# Escherichia coli secD (Protein translocase subunit SecD)

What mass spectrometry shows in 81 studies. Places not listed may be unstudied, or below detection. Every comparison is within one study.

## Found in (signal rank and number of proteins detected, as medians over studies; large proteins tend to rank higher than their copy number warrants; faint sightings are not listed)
- cultured cells (Escherichia coli with Escherichia phage hildybeyeler): no. 220 of 2400 (1 study)
- cultured cells (Escherichia coli with Piromyces finnis): no. 180 of 1600 (1 study)
- cultured cells: no. 360 of 1600 (67 studies, middle half 260 to 500)
- cultured cells (Escherichia coli with Escherichia virus T7): no. 510 of 2700 (1 study)
- biofilm: no. 570 of 2100 (2 studies, 530 to 610)
- cultured cells (Escherichia coli with Eggerthella lenta): no. 460 of 1300 (1 study)
- SNU-C5 cells (Homo sapiens with Escherichia coli): no. 5400 of 9100 (1 study)

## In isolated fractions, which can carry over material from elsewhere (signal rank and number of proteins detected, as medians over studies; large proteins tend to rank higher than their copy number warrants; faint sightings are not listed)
- cultured cells, membrane vesicles, gradient fraction 5: no. 8 of 2000 (1 study)
- cultured cells, membrane vesicles, gradient fraction 4: no. 9 of 2000 (1 study)
- cultured cells, membrane vesicles, gradient fraction 6: no. 12 of 2000 (1 study)
- cultured cells, membrane vesicles, gradient fraction 3: no. 12 of 1600 (1 study)
- cultured cells, protein aggregates: no. 18 of 2400 (1 study)
- cultured cells, membrane vesicles, gradient fraction 7: no. 21 of 2000 (1 study)
- cultured cells, Tris/SDS-soluble fraction: no. 15 of 650 (1 study)
- cultured cells, membrane vesicles, gradient fraction 2: no. 18 of 760 (1 study)
- cultured cells, membrane vesicles, gradient fraction 11: no. 31 of 1900 (1 study)
- cultured cells, Tris/Triton X-100-soluble fraction: no. 34 of 820 (1 study)
- cultured cells, membranes: no. 48 of 1600 (2 studies, 16 to 81)
- cultured cells, membrane vesicles, gradient fraction 8: no. 56 of 2000 (1 study)
- cultured cells, inclusion bodies: no. 57 of 1100 (1 study)
- cultured cells, outer membrane: no. 53 of 400 (1 study)
- cultured cells, 40S particles: no. 110 of 1000 (1 study)
- cultured cells, 50S ribosomal particles: no. 110 of 860 (1 study)
- cultured cells, 30S ribosomal particles: no. 120 of 1000 (1 study)
- cultured cells, insoluble fraction: no. 210 of 2000 (2 studies, 180 to 250)
- cultured cells, 20S particles: no. 190 of 1100 (1 study)
- cultured cells, OOPS interphase: no. 190 of 1100 (1 study)
- cultured cells, soluble fraction: no. 500 of 2100 (1 study)

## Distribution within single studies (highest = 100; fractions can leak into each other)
- fractions of cultured cells: membrane vesicles, gradient fraction 4 100, membrane vesicles, gradient fraction 3 91, membrane vesicles, gradient fraction 5 80, membrane vesicles, gradient fraction 2 67, down to membrane vesicles 30
- fractions of cultured cells: Tris/SDS-soluble fraction 100, Tris/Triton X-100-soluble fraction 83, Tris-soluble fraction 1

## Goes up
- Escherichia coli W3110 Δrha cells carrying a rhamnose-inducible expression vector, grown in LB; periplasmic hGH production (DsbA signal peptide) vs empty vector: 2.2x (n=3)
- Escherichia coli W3110 Δrha cells carrying a rhamnose-inducible expression vector, grown in LB; periplasmic hGH production (Hbp signal peptide) vs empty vector: 2.5x (n=3)
- Escherichia coli W3110 Δrha cells carrying a rhamnose-inducible expression vector, grown in LB; periplasmic hGH production (OmpA signal peptide) vs empty vector: 3.1x (n=3)
- Escherichia coli W3110 Δrha cells carrying a rhamnose-inducible expression vector, grown in LB; periplasmic hGH production (PhoA signal peptide) vs empty vector: 1.9x (n=3)
- Escherichia coli K-12 cells growing in LB; 45 min outgrowth vs stationary phase (0 min): 2.8x (n=2)
- Escherichia coli K-12 cells growing in LB; 90 min outgrowth vs stationary phase (0 min): 5.5x (n=2)
- Escherichia coli K-12 MG1655 cells grown in Gutnick minimal medium and nitrogen-starved for 24 h; hfq deletion vs wild type: 2.3x (n=3)
- engineered formatotrophic Escherichia coli K4 strains carrying the mevalonate pathway plasmid; evolved K4Me1 vs K4e parental strain, during mevalonate production: 1.7x (n=4)
- human SNU-C5 colorectal cancer cells; EPEC-0 infection (2 h) vs uninfected: 6.3x (n=2)
- human SNU-C5 colorectal cancer cells; EPEC-1 infection (2 h) vs uninfected: 31x (n=2)
- human SNU-C5 colorectal cancer cells; EPEC-2 infection (2 h) vs uninfected: 24x (n=2)
- human SNU-C5 colorectal cancer cells; EPEC-1 TirAA infection (2 h) vs uninfected: 37x (n=2)

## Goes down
- OOPS interphase (protein-RNA adducts) from UV-cross-linked Escherichia coli K-12 DH5α cells grown in M9LB medium; exponential phase vs lag phase: 1.4x (n=3)
- OOPS interphase (protein-RNA adducts) from UV-cross-linked Escherichia coli K-12 DH5α cells grown in M9LB medium; early stationary phase vs exponential phase: 2x (n=3)
- Escherichia coli K-12 MG1655 cultures; 5x rnpA49 amplification vs rnpA49 parent, both at 40 C: 1.4x (n=2)
- Escherichia coli cells grown in M9 minimal medium; strain LY177 vs strain BW25113, both in glucose: 2.1x (n=3)

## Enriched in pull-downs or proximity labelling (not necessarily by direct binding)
- TALON pull-downs of membrane extracts from Escherichia coli BL21 cells overexpressing SecYEG; His-tagged SecYEG pull-down vs untagged SecYEG control, without cross-linking: 18x (n=4)
- anti-FLAG pull-downs of peptidisc-reconstituted membrane proteome from Escherichia coli K-12 cells; PpiD-SPA pull-down vs control pull-down: 170x (n=6)
- anti-FLAG pull-downs of peptidisc-reconstituted membrane proteome from Escherichia coli K-12 cells; SecY-SPA pull-down vs control pull-down: 32x (n=3)
- probe-labelled proteins enriched from live Escherichia coli K12 ΔpdxJ cells; PL6 probe enrichment vs DMSO: 2.8x (n=3)

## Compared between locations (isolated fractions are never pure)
- Escherichia coli K-12 MG1655 cells grown in LB to early stationary phase; Tris/Triton X-100-soluble fraction vs Tris-soluble fraction: 260x higher (n=3)
- Escherichia coli K-12 MG1655 cells grown in LB to early stationary phase; Tris/SDS-soluble fraction vs Tris-soluble fraction: 210x higher (n=3)